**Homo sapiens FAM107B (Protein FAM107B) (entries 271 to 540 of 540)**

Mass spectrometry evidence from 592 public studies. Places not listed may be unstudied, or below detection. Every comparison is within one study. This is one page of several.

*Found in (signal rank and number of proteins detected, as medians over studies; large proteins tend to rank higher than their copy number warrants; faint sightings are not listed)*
  ovarian tumor; no. 3500 of 7300 (3 studies, 3300 to 3600)
  HFFF-TERT fibroblasts (Homo sapiens with Vaccinia virus); no. 3400 of 6900 (2 studies, 3300 to 3500)
  T47D cells; no. 3000 of 5300 (2 studies, 2400 to 3600)
  MEG-01 cells; no. 3500 of 7300 (2 studies, 2100 to 5000)
  RPE-1 cells; no. 2800 of 4600 (1 study)
  KG-1a cells; no. 3200 of 6000 (1 study)
  neural progenitor cells; no. 3600 of 7300 (3 studies, 900 to 4200)
  IGROV1 cells; no. 3000 of 5200 (1 study)
  HCT116 cells; no. 3500 of 6700 (12 studies, middle half 2500 to 4700)
  HAP1 cells; no. 3600 of 7100 (5 studies, 3400 to 6200)
  synovial fibroblasts; no. 2700 of 4100 (2 studies, 1300 to 4200)
  stem cell-derived islets; no. 2900 of 4700 (1 study)
  medulloblastoma; no. 3800 of 7700 (2 studies, 2800 to 4700)
  HPAF-II cells; no. 3000 of 4900 (1 study)
  MCF-7 cells; no. 3800 of 7600 (10 studies, middle half 2300 to 4600)
  jejunal enterocytes; no. 3400 of 6200 (1 study)
  endothelial cells; no. 2800 of 4300 (1 study)
  HFFF-TERT fibroblasts; no. 3600 of 6900 (2 studies, 3400 to 3700)
  endometrium; no. 2700 of 4000 (1 study)
  colon organoids; no. 3700 of 7500 (1 study)
  1BR3-hTERT cells; no. 3700 of 7400 (1 study)
  A549 cells (Homo sapiens with Influenza B virus); no. 3200 of 5300 (1 study)
  HEK293 Flp-In cells; no. 4000 of 8400 (1 study)
  Panc-1 cells; no. 4000 of 8400 (3 studies, 3500 to 5800)
  SNU-423 cells; no. 3500 of 6600 (1 study)
  iPSC-derived midbrain progenitor cells; no. 3600 of 6700 (1 study)
  A431 cells; no. 3900 of 7900 (1 study)
  U2OS cells; no. 3700 of 7000 (6 studies, 2900 to 4500)
  HFFF-TERT fibroblasts (Homo sapiens with Human betaherpesvirus 5); no. 3900 of 7800 (1 study)
  nasal epithelium ALI culture; no. 2900 of 4300 (1 study)
  MCF7 and T47D cells; no. 3800 of 7400 (1 study)
  osteoblasts; no. 3700 of 7100 (1 study)
  pancreatic neuroendocrine neoplasm; no. 3700 of 7000 (1 study)
  pelvis bone marrow; no. 3300 of 5500 (1 study)
  MEL202 R625G-DEG cells; no. 4000 of 7900 (1 study)
  BT-474 cells; no. 4000 of 8000 (2 studies, 3900 to 4100)
  breast tumor; no. 3400 of 5800 (2 studies, 3200 to 3600)
  induced neurons; no. 3900 of 7600 (3 studies, 1300 to 5200)
  SUM159PT cells; no. 3600 of 6400 (3 studies, 2600 to 4100)
  SW480 cells; no. 4000 of 7700 (4 studies, 2600 to 4600)
  PSN1 cells; no. 4300 of 8900 (1 study)
  HFFF2 cells; no. 3700 of 6700 (1 study)
  2-cell embryo; no. 3500 of 6100 (1 study)
  T-ALL cells; no. 3900 of 7500 (1 study)
  LM2 cells; no. 3800 of 7100 (1 study)
  breast; no. 3500 of 5900 (1 study)
  iPSC-derived microglia; no. 3700 of 6700 (2 studies, 2700 to 4800)
  iPSC-derived neural cells; no. 4200 of 8300 (1 study)
  KMS-34 cells; no. 3100 of 4700 (1 study)
  AML blasts; no. 3500 of 5800 (2 studies, 3100 to 4000)
  gastric cancer cell lines; no. 4100 of 7500 (1 study)
  MOLT-4 cells; no. 3700 of 6100 (1 study)
  embryoid bodies; no. 4000 of 7200 (1 study)
  kidney cortex; no. 3700 of 6200 (1 study)
  colon mucosa; no. 3300 of 4900 (1 study)
  SK-MEL-2 cells; no. 4200 of 8000 (1 study)
  trophectoderm-like cells; no. 4400 of 8600 (1 study)
  luminal progenitor cells; no. 3600 of 5800 (1 study)
  ERα-CALUX cells; no. 3300 of 4700 (1 study)
  AC16 cells; no. 3800 of 6500 (2 studies, 3300 to 4400)
  HT-29 cells; no. 4300 of 8000 (4 studies, 2000 to 4500)
  Flp-In T-REx 293 cells; no. 4400 of 8300 (1 study)
  melanoma; no. 4100 of 7300 (1 study)
  HT-1080 cells; no. 4500 of 8900 (1 study)
  MCF10A cells; no. 4400 of 8400 (2 studies, 4200 to 4600)
  THP-1 macrophages (Homo sapiens with Vaccinia virus); no. 4100 of 7200 (1 study)
  neural stem cells; no. 4500 of 8400 (2 studies, 4300 to 4600)
  22Rv1 cells; no. 3800 of 6200 (2 studies, 3100 to 4600)
  DLD-1 cells; no. 4700 of 9300 (2 studies, 4500 to 5000)
  HEK293T cells; no. 4100 of 7100 (11 studies, middle half 3500 to 4800)
  induced pluripotent stem cells; no. 4400 of 7900 (6 studies, 4000 to 5700)
  A549 cells (Homo sapiens with Human adenovirus C serotype 5); no. 3700 of 5600 (1 study)
  iPSC-derived neuronal cells; no. 4400 of 7600 (1 study)
  A673 cells; no. 4000 of 6300 (1 study)
  pelvis; no. 3800 of 5400 (1 study)
  iPSC-derived retinal pigment epithelium; no. 4400 of 7600 (1 study)
  Huh7 cells (Homo sapiens with MERS coronavirus); no. 4200 of 6900 (1 study)
  HL-60 cells; no. 3900 of 5800 (2 studies, 3800 to 4000)
  HaCaT cells (Homo sapiens with Human alphaherpesvirus 1); no. 3900 of 5800 (1 study)
  MDA-MB-468 cells; no. 5400 of 11000 (1 study)
  HEK293 cells; no. 4400 of 7100 (19 studies, middle half 3600 to 4700)
  medulloblastoma tumor; no. 4700 of 8300 (1 study)
  bone marrow mesenchymal stromal cells; no. 4000 of 5800 (1 study)
  induced hepatocytes; no. 4000 of 5900 (1 study)
  NCI-H1975 cells; no. 4700 of 7900 (1 study)
  fibroblasts; no. 4500 of 7300 (1 study)
  GAMG cells; no. 4500 of 7400 (1 study)
  RKO cells; no. 4600 of 7400 (1 study)
  placenta barrier model; no. 4500 of 7000 (1 study)
  fibroblasts (Homo sapiens with human cytomegalovirus); no. 4300 of 6600 (1 study)
  LS180 cells; no. 5600 of 11000 (1 study)
  lung adenocarcinoma cells; no. 4500 of 7100 (2 studies, 3800 to 5200)
  fibroblasts (Homo sapiens with Murine respirovirus); no. 4600 of 7300 (1 study)
  cultured breast cell line; no. 4500 of 6900 (1 study)
  Merkel cell carcinoma xenograft tumor (Homo sapiens with Mus musculus); no. 5600 of 11000 (1 study)
  liver metastasis; no. 4600 of 7000 (1 study)
  KM12 cells; no. 4500 of 6700 (1 study)
  COR-L24 cells; no. 5100 of 8500 (1 study)
  1321N1 cells; no. 5800 of 11000 (1 study)
  HaCaT cells; no. 5200 of 8400 (3 studies, 3900 to 6000)
  lentoid bodies; no. 5300 of 8700 (1 study)
  hippocampal graft (Homo sapiens with Mus musculus); no. 5000 of 7600 (1 study)
  glioblastoma cells; no. 5400 of 8700 (2 studies, 5000 to 5700)
  cultured cancer cells; no. 5300 of 8300 (1 study)
  foreskin fibroblasts; no. 5000 of 7200 (1 study)
  prefrontal cortex; no. 5600 of 8500 (1 study)
  NCI-H929 cells; no. 5900 of 8500 (1 study)
  SK-MEL-28 cells; no. 7400 of 11000 (1 study)

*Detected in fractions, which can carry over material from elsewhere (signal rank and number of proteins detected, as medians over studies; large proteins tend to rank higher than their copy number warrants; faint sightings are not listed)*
  MDA-MB-231 cells, perchloric acid-soluble fraction; no. 100 of 540 (1 study)
  neutrophils, cytosol; no. 370 of 1500 (1 study)
  U937 cells, culture medium; no. 480 of 2100 (1 study)
  THP-1 cells, culture medium; no. 460 of 2000 (1 study)
  stomach, ultrafiltrate below 10 kDa; no. 450 of 1700 (1 study)
  MDA-MB-231 cells, culture medium; no. 830 of 3000 (1 study)
  MDA-MB-231 cells, cytosol; no. 1000 of 4200 (1 study)
  hippocampus, lysis buffer extract; no. 1100 of 4300 (1 study)
  hippocampus, RIPA buffer extract; no. 1200 of 4200 (1 study)

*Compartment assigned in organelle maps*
  cytosol; U2OS cells, HEK293 cells, A549 cells
  actin cytoskeleton, cytosol; HEK293 cells

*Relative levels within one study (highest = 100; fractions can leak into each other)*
  haematopoietic and lymphoid cancer cell lines 100, kidney cancer cell lines 45, biliary tract cancer cell lines 24, stomach cancer cell lines 19, down to soft tissue cancer cell lines 5
  HCC70 cells 100, HCC1187 cells 81, HCC1954 cells 62, HCC1937 cells 51, down to SK-BR-3 cells 19
  CAL-51 cells 100, HCC1143 cells 66, SUM149PT cells 43, T47D cells 39, down to BT-20 cells 20
  SUM185PE cells 100, MDA-MB-231 cells 79, HCC1937 cells 68, HCC2157 cells 45, down to MDA-MB-453 cells 24
  embryoid bodies 100, foreskin fibroblasts 30, embryonic stem cells 29
  OCI-AML5 cells 100, MM1 cells 88, OCI-AML2 cells 64, Mono-Mac-6 cells 63, down to SET-2 cells 1
  RPMI-7951 cells 100, A375 cells 64, G-361 cells 22, SK-MEL-3 cells 12, down to SK-MEL-1 cells 6
  NALL-1 cells 100, MHH-CALL-2 cells 84, COG-LL-402h cells 78, P30-OHKUBO cells 76, down to DND-41 cells 10
  HUVEC 100, iPSC-derived endothelial cells 19, induced pluripotent stem cells 12
  SK-N-AS cells 100, Jurkat cells 66, CAL-33 cells 37, HEK293T cells 30
  RPE1 cells 100, U2OS cells 88, HCT116 cells 75, HEK293T cells 54
  PH5CH hepatocytes 100, PLC/PRF/5 cells 93, Hep3B cells 69, Huh7 cells 55, down to HLF cells 1
  NCI-H2030 cells 100, Jurkat cells 24, LPS141 cells 18, BLM cells 15, down to K562 cells 2
  SW1990 cells 100, HPAC cells 71, AsPC-1 cells 41, PANC-1 cells 22, down to Panc 10.05 cells 7
  A549 cells 100, U2OS cells 83, HEK293 cells 16, Jurkat cells 13, down to MCF7 cells 1
  PH5CH cells 100, PLC/PRF/5 cells 94, Hep3B cells 70, Huh7 cells 55, down to HLF cells 1
  NCI-H1437 cells culture medium 100, NCI-H1975 cells culture medium 14, NCI-H23 cells culture medium 7
  CaOV3 cells 100, JHOC-5 cells 72, IGROV1 cells 65, OVSAHO cells 34, down to KURAMOCHI cells 22
  NOMO-1 cells 100, K562 cells 8

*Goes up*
  24 h after induction vs uninduced, both DMSO vehicle — chromatin fraction of human BLaER1 cells — 2.9× (n=3)
  SARS-CoV-2 infection (24 h) vs mock — human Calu-3 cells — 1.4× (n=3)
  interferon gamma (600 ng/ml, 48 h) vs DMSO vehicle control — colorectal cancer patient-derived organoid cells expanded in culture — 2.2× (n=3)
  cortical organoids (IDMA medium) vs undifferentiated iPSCs — 10-week cortical organoids differentiated from human induced pluripotent stem cells vs human induced pluripotent stem cells (UCLiOO017-A-1 line) — 3.5× (n=3)
  FBL knockdown vs scrambled control, 96 h — cultured human cells — 1.7× (n=3)
  embryoid bodies vs iPSCs — embryoid bodies differentiated from human hi12 iPSCs vs human hi12 induced pluripotent stem cells — 1.5× (n=3)
  embryoid body differentiation vs undifferentiated stem cells — embryoid bodies differentiated from human HS980 embryonic stem cells vs human HS980 embryonic stem cells — 3.4× (n=3)
  HSV-1 infection 72 h vs 0 h — human gingival fibroblasts cultured in vitro — 1.5× (n=3)
  CB093 (24 h) vs DMSO — human HCT-116 colon cancer cells — 1.8× (n=4)
  25 µM mitragynine (24 h) vs DMSO vehicle — human HT-29 colorectal adenocarcinoma cells — 1.6× (n=5)
  day 4 vs day 0 of neuronal differentiation — H9 human embryonic stem cells differentiating into induced neurons by NGN2 induction — 1.4× (n=2)
  day 6 vs day 0 of neuronal differentiation — H9 human embryonic stem cells differentiating into induced neurons by NGN2 induction — 2.1× (n=2)
  day 8 vs day 0 of neuronal differentiation — H9 human embryonic stem cells differentiating into induced neurons by NGN2 induction — 2.2× (n=2)
  day 10 vs day 0 of neuronal differentiation — H9 human embryonic stem cells differentiating into induced neurons by NGN2 induction — 2.5× (n=2)
  day 12 vs day 0 of neuronal differentiation — H9 human embryonic stem cells differentiating into induced neurons by NGN2 induction — 3× (n=2)
  penta ER-phagy receptor knockout vs wild type — human H9 embryonic stem cell-derived induced neurons at day 20 of differentiation — 1.4× (n=4)
  day 7 of neuronal induction vs undifferentiated iPSCs — human iPSC-derived cells carrying doxycycline-inducible NGN2, cultured feeder-free — 2.4× (n=3)
  day 14 of neuronal induction vs undifferentiated iPSCs — human iPSC-derived cells carrying doxycycline-inducible NGN2, cultured feeder-free — 1.5× (n=3)
  iPSC 201B7 vs parental dermal fibroblasts — human induced pluripotent stem cells 201B7 vs human dermal fibroblasts HDF1388 in culture — 1.6× (n=3)
  day 7 of neuronal differentiation vs undifferentiated iPSCs — human KOLF2.1J iPSCs differentiated into neurons in culture — 1.6× (n=5)
  day 10 of neuronal differentiation vs undifferentiated iPSCs — human KOLF2.1J iPSCs differentiated into neurons in culture — 2.3× (n=5)
  day 14 of neuronal differentiation vs undifferentiated iPSCs — human KOLF2.1J iPSCs differentiated into neurons in culture — 2.4× (n=5)
  day 21 of neuronal differentiation vs undifferentiated iPSCs — human KOLF2.1J iPSCs differentiated into neurons in culture — 2.1× (n=5)
  day 1 vs day 0 of doxycycline-induced NGN3 differentiation — human NGN3-inducible iPSC-derived neurons (NGN3m line) differentiated in culture — 1.6× (n=3)
  day 11 of differentiation vs day 0 iPSCs — human Ff-I01 iPSCs differentiated into hepatocyte-like cells in 2D culture — 1.9× (n=3)
  day 13 of differentiation vs day 0 iPSCs — human Ff-I01 iPSCs differentiated into hepatocyte-like cells in 2D culture — 2.5× (n=3)
  day 17 of differentiation vs day 0 iPSCs — human Ff-I01 iPSCs differentiated into hepatocyte-like cells in 2D culture — 2.3× (n=2)
  day 21 of differentiation vs day 0 iPSCs — human Ff-I01 iPSCs differentiated into hepatocyte-like cells in 2D culture — 2.8× (n=3)
  differentiation day 1 (24 h) vs proliferating myoblasts (day -1) — immortalized human KM155C25 skeletal muscle satellite cells — 1.8× (n=3)
  differentiation day 2 (48 h) vs proliferating myoblasts (day -1) — immortalized human KM155C25 skeletal muscle satellite cells — 1.8× (n=3)
  differentiation day 3 (72 h) vs proliferating myoblasts (day -1) — immortalized human KM155C25 skeletal muscle satellite cells — 1.4× (n=3)
  tamoxifen-resistant (TAMR) vs parental, both serum-starved and unstimulated — human MCF7 breast cancer cells — 5.2× (n=3)
  long-term estrogen-deprived (LTED) cells in their own estrogen-free medium vs parental cells in normal medium — human MCF7 breast cancer cells — 4× (n=3)
  tamoxifen-resistant (TAMR) cells with 4-hydroxytamoxifen vs parental cells in normal medium — human MCF7 breast cancer cells — 5.4× (n=3)
  long-term estrogen deprivation vs parental regular medium — human MCF7 breast cancer cells — 3.6× (n=3)
  Melbourne Medium vs conventional DMEM, both in 2D culture — human MDA-MB-231 breast cancer cells — 2.3× (n=4)
  MDA-MB-231 triple-negative breast cancer cells vs non-tumorigenic MCF-10A cells — human MDA-MB-231 breast cancer cells vs human MCF-10A breast epithelial cells — 5.6× (n=9)
  formalin-fixed paraffin-embedded vs fresh frozen preservation — WHO grade I meningioma tumour tissue from patients — 2.1× (n=8)
  hydroxychloroquine vs water control — human MIA PaCa-2 pancreatic cancer cells — quantified only in HCQ (n=3)
  M1 polarization (LPS + IFN-gamma) vs M2 polarization (IL-4 + IL-13) — in vitro polarized macrophages derived from blood monocytes of healthy donors — 2.3× (n=3)
  CAF-induced MDSC vs immature dendritic cells — monocyte-derived myeloid cells from healthy human blood donors — 3.9× (n=3)
  ALKAL2 with lorlatinib vs ALKAL2 alone, 24 h — human NB1 neuroblastoma cells — 1.4× (n=2)
  day 120 vs day 40 in hSYN1::dTomato+ neurons — hSYN1::dTomato-positive cells FACS-sorted from telencephalic organoids grown from human H9 dual reporter stem cells — 1.6× (n=3)
  sotorasib (3 days) vs DMSO — human pancreatic ductal adenocarcinoma cells — 3.1× (n=3)
  sotorasib (5 days) vs DMSO — human pancreatic ductal adenocarcinoma cells — 2.5× (n=3)
  cisplatin-induced drug-resistant cells vs parental — single human PC3 prostate cancer cells — 1.6× (n=72)
  10-fold excess cysteine vs complete medium (24 h) — human SKBR3 cells — 1.8× (n=3)
  ELX/TEZ/IVA treatment vs baseline before treatment — sputum of people with cystic fibrosis — 2.5× (n=23)
  4 days vs 0 min of differentiation — human pluripotent stem cells differentiating into cerebral organoids — 1.5× (n=4)
  8 days vs 0 min of differentiation — human pluripotent stem cells differentiating into cerebral organoids — 1.7× (n=4)
  MZ1-resistant vs parental — human SUM159 breast cancer cells — 1.8× (n=4)
  hypoxia vs normoxia, both at pH 6.4 — human SW1222 colorectal cancer cells — 2.5× (n=3)
  acidic pH 6.4 vs pH 7.4, both in hypoxia — human SW1222 colorectal cancer cells — 2.8× (n=3)
  temozolomide for 3 days vs untreated — human U251 glioblastoma cells under continuous temozolomide treatment — 1.5× (n=5)
  temozolomide for 6 days vs untreated — human U251 glioblastoma cells under continuous temozolomide treatment — 1.5× (n=5)
  CPSF6 knockdown vs non-silencing control, both at 37 °C — human U-2 OS osteosarcoma cells — quantified only in CPSF6 KD 37 °C (n=4)
  TBXT-inhibiting DARPin D4 vs control DARPin E3_5, both with non-targeting sgRNA — human UM-Chor1 chordoma cells expressing Cas9 — 3.4× (n=3)
  TBXT-inhibiting DARPin D4 vs control DARPin E3_5, both with IGFBP3 knockout — human UM-Chor1 chordoma cells expressing Cas9 — 2.8× (n=3)
  fibroid vs myometrium — uterine fibroid tissue from women undergoing surgery vs uterine myometrium tissue from women undergoing surgery for uterine fibroids — 1.8× (n=39)

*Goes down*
  dBET6-resistant vs parental — human A1847 ovarian cancer cells — quantified only in parental (n=4)
  thalidomide-degrader-resistant vs parental — human A1847 ovarian cancer cells — quantified only in parental (n=4)
  dexamethasone (1 µM, 48 h) vs untreated — human A549 lung adenocarcinoma cells — 2.2× (n=4)
  PRDX6 knockdown vs control siRNA — human A549 lung carcinoma cells — 2× (n=3)
  PRDX6 knockdown vs control siRNA, both with 4 Gy ionizing radiation — human A549 lung carcinoma cells — 2× (n=3)
  EBV infection (4 days) vs uninfected — primary B cells isolated from human peripheral blood and cultured — 1.7× (n=3)
  EBV infection (7 days) vs uninfected — primary B cells isolated from human peripheral blood and cultured — 2.2× (n=3)
  EBV infection (14 days) vs uninfected — primary B cells isolated from human peripheral blood and cultured — 3× (n=3)
  EBV infection (28 days) vs uninfected — primary B cells isolated from human peripheral blood and cultured — 4.1× (n=3)
  prototypic OROV BeAn infection vs mock — brain organoids derived from human induced pluripotent stem cells — 1.6× (n=3)
  TM9SF2 knockdown vs non-targeting shRNA control — human H460 lung cancer cells — 1.7× (n=3)
  CSC-enriched spheroids in serum-free 3D culture vs adherent parental cells in serum-containing medium — human HCT116 colorectal cancer cells — 1.7× (n=3)
  chronic heat stress 39 °C for 1 day vs 37 °C, wild type — human HEK293T cells — 1.5× (n=3)
  chronic heat stress 39 °C for 4 days vs 37 °C, wild type — human HEK293T cells — 1.7× (n=3)
  MG132 vs DMSO in complete medium — human HEK293T cells — 1.7× (n=4)
  MG132 vs DMSO in cysteine-free medium — human HEK293T cells — 2.1× (n=4)
  Torin2 (24 h) vs DMSO — human HMC3 microglial cells — 2× (n=3)
  ATG12 knockout vs wild type — day-12 induced neurons derived from human H9 embryonic stem cells — 1.4× (n=3)
  HSV-1 (MOI 1, 5 days) vs mock infection — human iPSC-derived (KOLF2.1J) neurons differentiated for 21 days — 2.3× (n=3)
  day 7 of differentiation vs day 0 iPSCs — human Ff-I01 iPSCs differentiated into hepatocyte-like cells in 2D culture — 2× (n=3)
  basal-out suspension culture vs Matrigel culture, both in differentiation medium for 6 days — human jejunal enteroids derived from adult stem cells — 2.3× (n=4)
  CTL019 CAR-T cells (3 days) vs no CAR-T cells, non-targeting control — human JeKo-1 mantle cell lymphoma cells with CRISPR activation — 1.7× (n=3)
  chronic BRAF-inhibitor resistant vs parental, both DMSO-treated — human K029A melanoma cells — 1.5× (n=3)
  squamous cell carcinoma vs adenocarcinoma — early-stage non-small cell lung cancer tumours — 1.4× (n=32)
  large cell neuroendocrine carcinoma vs adenocarcinoma — early-stage non-small cell lung cancer tumours — 1.3× (n=10)
  stimulation (anti-CD3/CD28, IL-12, IL-18, 18 h) vs IL-2 only — IL-2 expanded human MAIT cells isolated from blood and cultured — 1.5× (n=4)
  TGF-β1 (10 days) vs untreated — human MCF10A cells — 1.9× (n=2)
  co-culture with neural progenitor cells vs spheroids alone — human MCF-7 breast cancer cells FACS-sorted from 3D spheroids — 2.6× (n=4)
  human plasma-like medium vs conventional DMEM, both in 2D culture — human MCF-7 breast cancer cells — 1.6× (n=4)
  cisplatin-resistant vs cisplatin-sensitive — human MDA-MB-231 triple-negative breast cancer cells — 1.6× (n=3)
  wild-type FLI1 overexpression vs empty vector — human MEG-01 megakaryoblastic cells — 1.6× (n=4)
  100 nM crenolanib vs DMSO control — extracellular vesicles secreted by human MOLM-14 acute myeloid leukemia cells — 1.5× (n=3)
  10 nM crenolanib plus 50 nM HPI-1 vs DMSO control — extracellular vesicles secreted by human MOLM-14 acute myeloid leukemia cells — 1.4× (n=3)
  ALKAL2 (24 h) vs untreated — human NB1 neuroblastoma cells — 1.3× (n=2)
  RMC-7977 (168 h) vs DMSO — human PANC-1 pancreatic cancer cells — 1.7× (n=3)
  JWJ-01-306 (5 days) vs DMSO — human pancreatic ductal adenocarcinoma cells — 1.5× (n=3)
  rosiglitazone vs DMSO (8 days) — in vitro differentiated human SGBS adipocytes — 1.5× (n=3)
  10 µM TBBPA vs DMSO (8 days) — in vitro differentiated human SGBS adipocytes — 2× (n=4)
  10 µM TBBPS vs DMSO (8 days) — in vitro differentiated human SGBS adipocytes — 1.7× (n=4)
  10 µM TCBPS vs DMSO (8 days) — in vitro differentiated human SGBS adipocytes — 1.5× (n=4)
  differentiated vs undifferentiated, wild type — human SH-SY5Y neuroblastoma cells — 2.2× (n=3)
  retinoic acid in 10% FBS for 6 days vs undifferentiated — human SH-SY5Y neuroblastoma cells — 2.4× (n=3)
  retinoic acid then retinoic acid plus TPA in 10% FBS for 6 days vs undifferentiated — human SH-SY5Y neuroblastoma cells — 2.2× (n=3)
  retinoic acid in 3% FBS for 6 days vs undifferentiated — human SH-SY5Y neuroblastoma cells — 1.9× (n=3)
  chronic vs acute stimulation at day 8 — in vitro stimulated primary human T cells — 1.6× (n=3)
  GPX1 shRNA knockdown vs non-targeting control shRNA — human T-5H-FC#1 myxoid liposarcoma model cells transduced with lentiviral shRNA, grown as adherent monolayer cultures — 2.6× (n=3)
  TNF plus cycloheximide (24 h) vs before treatment — culture supernatant of human THP-1 cells — 1.8× (n=4)
  MVA infection (12 h) vs mock-infected (12 h) — PMA-differentiated human THP-1 macrophages — 1.4× (n=2)
  PMA-differentiated M0 macrophages vs undifferentiated THP-1 monocytes — PMA-differentiated human THP-1 macrophages vs human THP-1 cells — 4.4× (n=3)
  2% DMSO vs N2B27 medium without DMSO — human naive pluripotent stem cells differentiated in 2D culture toward trophectoderm — 2.3×
  prostratin vs untreated — human U1 promonocytic cells latently infected with HIV-1 — 1.3× (n=3)
  etoposide-resistant WERI-ETOR vs parental WERI-RB1 — human WERI-RB1 retinoblastoma cells — 2× (n=5)
  MS chronic inactive lesion vs control white matter — laser-microdissected formalin-fixed post-mortem human brain tissue — quantified only in control white matter (n=3)

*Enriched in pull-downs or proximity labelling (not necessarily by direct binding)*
  miniTurbo-NEDD4-1 proximity labeling vs miniTurbo alone — streptavidin pull-downs of biotinylated proteins from human T-REx Flp-In HEK293 cells expressing Flag-miniTurbo — 17× (n=2)
  PSMA4-BirA* pull-down vs BirA* alone — streptavidin pull-downs from human HEK293T (Flp-In T-REx 293) cells with tetracycline-induced expression of the biotin ligase BirA*, grown with biotin — 2.5× (n=4)

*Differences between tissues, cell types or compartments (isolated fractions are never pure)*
  late vs early endosomes, infected without amphotericin B — Homo sapiens A549 cells — 2.1× lower (n=3)
  nucleus vs cytosol, resting cells — Homo sapiens CD4+ T cells — 5.7× lower (n=3)
  membrane/organelle fraction vs cytosol, resting cells — Homo sapiens CD4+ T cells — 3.3× lower (n=3)
  CD8+ T cells vs B cells — Homo sapiens — 1.8× lower (n=4)
  FOXJ1-positive vs FOXJ1-negative epithelium — laser-microdissected epithelial cells from human fallopian tube lesions and high-grade serous carcinoma — 2.1× higher (n=25)
  immortalized HCMEC/D3 cells vs primary HBMVEC — Homo sapiens — 1.8× lower (n=3)
  hepatic stellate cells vs hepatocytes — Homo sapiens — 8.4× lower (n=3)
  HepG2 cells vs PH5CH hepatocytes — Homo sapiens — 3.7× lower (n=3)
  HLE cells vs PH5CH hepatocytes — Homo sapiens — 260× lower (n=3)
  HUVECs vs iPSCs — Homo sapiens — 8.5× higher (n=3)
  KURAMOCHI vs CAOV3 cells — Homo sapiens — 4.5× lower (n=6)
  CD44-negative GLAST-negative oligodendrocyte-like cells vs CD44-positive GLAST-positive astrocyte-like cells — sorted cells of the IDH1-mutant astrocytoma-derived line LGG275 after growth factor withdrawal — 2.5× higher (n=3)
  hSYN1::dTomato+ neurons vs SOX2::EGFP+ progenitors at day 60 — Homo sapiens — 1.5× higher (n=3)
  hSYN1::dTomato+ neurons vs SOX2::EGFP+ progenitors at day 90 — Homo sapiens — 1.4× higher (n=3)
  hSYN1::dTomato+ neurons vs SOX2::EGFP+ progenitors at day 120 — Homo sapiens — 1.5× higher (n=3)
  islets vs exocrine tissue, non-pregnant — Homo sapiens — 2.4× lower (n=6)

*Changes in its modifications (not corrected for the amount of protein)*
  K50 acetylation (Q9H098): KANSL2 knockout vs wild type — human JJN3 multiple myeloma cells — 1.9× higher (n=4)
  Y6 phosphorylation (Q9H098): 30 min anti-IgM stimulation vs unstimulated, both with DMSO solvent — human BL-2 Burkitt lymphoma cells — 3.1× higher (n=2)